Title: gstz1 (Maleylacetoacetate isomerase), Danio rerio

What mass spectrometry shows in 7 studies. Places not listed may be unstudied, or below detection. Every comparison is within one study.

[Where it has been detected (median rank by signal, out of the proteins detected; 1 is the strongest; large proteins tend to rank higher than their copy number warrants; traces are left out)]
- liver  no. 250 of 3000 (2 studies, 170 to 340)
- heart  no. 610 of 1200 (1 study)
- atrium  no. 2500 of 5300 (1 study)
- ventricle  no. 2600 of 5000 (1 study)
- larval trunk  no. 3300 of 5700 (1 study)
- PAC2 cells  no. 3500 of 6400 (1 study)
- sperm  no. 3100 of 4700 (1 study)

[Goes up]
- zebrafish PAC2 embryonic cell line cultured cells; day 14 (stationary phase) vs day 8 (exponential phase): 2.9x (n=4)
- zebrafish PAC2 embryonic cell line cultured cells; day 28 (late stationary phase) vs day 4 (early exponential phase): 3.6x (n=3)
- zebrafish PAC2 embryonic cell line cultured cells; day 18 (early stationary phase) vs day 7 (mid-exponential phase): 2.4x (n=3)